Proteome of laser-microdissected glomeruli from young adult human kidneys [1-253 of 6088]

Normal-appearing glomeruli, neither sclerosed nor ischemic, were cut by laser capture microdissection from the superficial cortex of formalin-fixed, paraffin-embedded kidney tissue. The tissue came from adults under 40 who had a radical nephrectomy for a kidney tumour, sampled at least 2 cm from the tumour, with no chronic kidney disease. Glomeruli are the capillary tufts that filter blood, built from endothelial cells, mesangial cells and podocytes on a specialized basement membrane.

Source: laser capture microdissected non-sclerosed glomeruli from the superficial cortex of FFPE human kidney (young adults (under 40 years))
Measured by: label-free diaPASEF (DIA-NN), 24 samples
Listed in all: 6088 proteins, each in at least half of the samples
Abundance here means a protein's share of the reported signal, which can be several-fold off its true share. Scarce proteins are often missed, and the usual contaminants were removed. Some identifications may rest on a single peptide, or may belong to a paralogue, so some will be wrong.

rank,gene_name,share (%),seen_in
1,ALB,1.6,24/24
2,ACTB,1.6,24/24
3,HBB,1.3,24/24
4,H4C1,1.2,24/24
5,HBA1,1,24/24
6,VIM,0.86,24/24
7,H3-7,0.81,24/24
8,COL4A1,0.76,24/24
9,H2BC1,0.73,24/24
10,H2AZ1,0.72,24/24
11,ACTN4,0.7,24/24
12,H1-2,0.7,24/24
13,COL4A4,0.62,24/24
14,PODXL,0.6,24/24
15,EEF1A1,0.57,24/24
16,HBD,0.57,24/24
17,COL4A3,0.56,24/24
18,LAMB2,0.55,24/24
19,IGHG1,0.53,24/24
20,S100A6,0.52,24/24
21,GAPDH,0.5,24/24
22,COL4A2,0.48,24/24
23,LAMA5,0.46,24/24
24,DEFA1,0.45,24/24
25,MYH9,0.43,24/24
26,PKM,0.42,24/24
27,PDLIM2,0.41,24/24
28,LAMC1,0.41,24/24
29,TUBA1C,0.4,23/24
30,MSN,0.39,24/24
31,ANXA5,0.39,24/24
32,RPS27A,0.38,24/24
33,PRDX6,0.38,24/24
34,AGRN,0.38,24/24
35,TPM4,0.37,24/24
36,MYL6,0.36,24/24
37,PRDX1,0.36,24/24
38,FGB,0.34,24/24
39,ANXA2,0.34,24/24
40,TF,0.33,24/24
41,HSPA8,0.32,24/24
42,COL18A1,0.31,24/24
43,TUBB,0.31,24/24
44,PEBP1,0.31,24/24
45,HNRNPA2B1,0.31,24/24
46,HP,0.3,24/24
47,LMNA,0.3,24/24
48,COL6A3,0.3,24/24
49,VTN,0.29,24/24
50,GSTA2,0.28,24/24
51,SERPINA1,0.28,24/24
52,C3,0.28,24/24
53,PPIA,0.28,24/24
54,MYL12B,0.27,24/24
55,APOA1,0.27,24/24
56,YWHAZ,0.27,24/24
57,HSP90AA1,0.26,24/24
58,NID1,0.26,24/24
59,FLNA,0.25,24/24
60,HSPG2,0.25,24/24
61,LGALS1,0.25,24/24
62,IGHG2,0.25,24/24
63,ATP5F1A,0.24,24/24
64,CALM1,0.24,24/24
65,ENO1,0.24,24/24
66,CA1,0.24,24/24
67,MIF,0.23,24/24
68,PGK1,0.23,24/24
69,ASS1,0.23,24/24
70,TPI1,0.23,24/24
71,IGHA1,0.23,24/24
72,LDHB,0.23,24/24
73,GSN,0.22,24/24
74,AMBP,0.22,24/24
75,ALDOB,0.22,24/24
76,COL6A1,0.22,24/24
77,PDIA3,0.22,24/24
78,H2BC12,0.22,24/24
79,ORM1,0.21,24/24
80,ATP5F1B,0.21,24/24
81,ACTG2,0.21,24/24
82,NES,0.21,24/24
83,MAL2,0.2,24/24
84,TAGLN2,0.2,24/24
85,VCL,0.2,24/24
86,COL6A2,0.19,24/24
87,H2BC20P,0.19,24/24
88,LDHA,0.19,24/24
89,ALDOA,0.18,24/24
90,AHNAK,0.18,24/24
91,PFN1,0.18,24/24
92,MACROH2A1,0.18,24/24
93,TLN1,0.18,24/24
94,MME,0.18,24/24
95,IGKV3-7,0.18,23/24
96,IGKC,0.17,24/24
97,H1-0,0.17,24/24
98,CLIC1,0.17,24/24
99,RAP1B,0.17,24/24
100,FN1,0.16,24/24
101,CSRP1,0.16,24/24
102,HSPB1,0.16,24/24
103,SYNPO,0.16,24/24
104,CNDP2,0.16,24/24
105,ALDH2,0.15,24/24
106,HSPA1A,0.15,24/24
107,RAC1,0.15,24/24
108,ITGA3,0.15,24/24
109,C9,0.15,24/24
110,CTSD,0.15,24/24
111,NHERF2,0.15,24/24
112,ITGB1,0.15,24/24
113,EZR,0.15,24/24
114,PARK7,0.15,24/24
115,IGKV3-20,0.15,24/24
116,YWHAB,0.14,24/24
117,TUBB4B,0.14,24/24
118,PLEC,0.14,24/24
119,HSP90B1,0.14,24/24
120,SLC25A5,0.14,24/24
121,GNAI2,0.14,24/24
122,CAT,0.14,24/24
123,MT-CO2,0.14,24/24
124,EHD3,0.14,24/24
125,IGLL5,0.14,24/24
126,MDH1,0.14,24/24
127,SPTAN1,0.14,24/24
128,RTN4,0.14,24/24
129,GDI2,0.13,24/24
130,MYO1C,0.13,24/24
131,EEF2,0.13,24/24
132,SPTBN1,0.13,24/24
133,CALB1,0.13,24/24
134,PRDX2,0.13,24/24
135,HPX,0.13,24/24
136,TTR,0.13,24/24
137,DPYSL2,0.13,24/24
138,BHMT,0.13,24/24
139,SERPINA3,0.13,24/24
140,CALD1,0.12,24/24
141,HSP90AB1,0.12,24/24
142,HSPA5,0.12,24/24
143,ANXA6,0.12,24/24
144,PRDX5,0.12,24/24
145,KIF20B,0.12,20/24
146,LASP1,0.12,24/24
147,TUBA4A,0.12,24/24
148,NHERF1,0.12,24/24
149,IDH2,0.12,24/24
150,ARF3,0.12,24/24
151,ARPC4,0.12,24/24
152,CAPN2,0.12,24/24
153,SELENBP1,0.11,24/24
154,PDLIM5,0.11,24/24
155,VCP,0.11,24/24
156,PSAP,0.11,24/24
157,HNRNPK,0.11,24/24
158,AKR1A1,0.11,24/24
159,APCS,0.11,24/24
160,CFL1,0.11,24/24
161,APOE,0.11,24/24
162,RAB1A,0.11,24/24
163,HNRNPU,0.11,24/24
164,FBN1,0.11,24/24
165,COL1A2,0.11,24/24
166,S100A8,0.11,24/24
167,RSU1,0.11,24/24
168,RNH1,0.11,24/24
169,ANXA1,0.1,24/24
170,MYL9,0.1,24/24
171,S100A9,0.1,24/24
172,COL4A5,0.1,24/24
173,FHL2,0.1,24/24
174,APOA4,0.1,24/24
175,RRAS,0.1,24/24
176,HMGB1,0.1,24/24
177,TUFM,0.099,24/24
178,IGKV3D-11,0.099,24/24
179,FTH1,0.098,24/24
180,BCAM,0.098,24/24
181,CLIC5,0.098,24/24
182,HLA-A,0.098,24/24
183,FGA,0.097,24/24
184,TMSB4X,0.097,24/24
185,WDR1,0.096,24/24
186,TPM1,0.096,24/24
187,GSTO1,0.096,24/24
188,GSTP1,0.095,24/24
189,ACY1,0.095,24/24
190,PLS3,0.094,24/24
191,PDLIM7,0.094,24/24
192,TPM3,0.094,24/24
193,HADHB,0.093,24/24
194,ACAT1,0.092,24/24
195,RHOA,0.092,24/24
196,GNB1,0.091,24/24
197,RPL6,0.091,24/24
198,AZGP1,0.09,24/24
199,FGG,0.09,24/24
200,ESD,0.09,24/24
201,FABP1,0.089,24/24
202,CAP1,0.089,24/24
203,PDLIM1,0.089,24/24
204,COL1A1,0.089,24/24
205,ARHGDIA,0.088,24/24
206,HP1BP3,0.087,24/24
207,IQGAP2,0.087,24/24
208,LMNB2,0.087,24/24
209,HSPE1,0.087,24/24
210,SLC25A3,0.086,24/24
211,ARPC3,0.086,24/24
212,GC,0.085,24/24
213,PCK2,0.085,24/24
214,CBR1,0.085,24/24
215,ATP1B1,0.083,24/24
216,APOA2,0.082,24/24
217,ALDH6A1,0.081,24/24
218,YWHAE,0.081,24/24
219,NPHS2,0.081,24/24
220,DSTN,0.08,24/24
221,NQO1,0.08,24/24
222,BLVRB,0.079,24/24
223,PGAM1,0.079,24/24
224,MDH2,0.078,24/24
225,EEF1G,0.078,24/24
226,RPL27A,0.078,24/24
227,KNG1,0.078,24/24
228,UBA1,0.078,24/24
229,CLU,0.078,24/24
230,CYB5R3,0.077,24/24
231,CAPZA2,0.077,24/24
232,ZYX,0.077,24/24
233,LYZ,0.077,24/24
234,TJP1,0.077,24/24
235,SFPQ,0.077,24/24
236,A2M,0.075,24/24
237,UBE2N,0.075,24/24
238,IGHG3,0.074,24/24
239,DPYSL3,0.074,24/24
240,PCBP1,0.074,24/24
241,TPPP3,0.074,24/24
242,DDX17,0.074,24/24
243,HNRNPC,0.073,24/24
244,ALDH9A1,0.073,24/24
245,IQGAP1,0.073,24/24
246,NPNT,0.073,24/24
247,CRIP2,0.072,24/24
248,ITGA1,0.072,24/24
249,NCL,0.072,24/24
250,CKB,0.072,24/24
251,ATP1A1,0.071,24/24
252,GPD1,0.071,24/24
253,DDAH1,0.071,24/24

Structural proteins of the glomerular basement membrane and mesangial matrix rank near the top, including the collagen IV α1–α4 chains, laminin β2 and α5, and agrin. Podocyte proteins such as podocalyxin and alpha-actinin-4 are also prominent. Abundant hemoglobin, albumin, fibrinogen and immunoglobulins reflect the blood held in the glomerular capillaries. Values are each protein's share of the total measured intensity, not absolute amounts.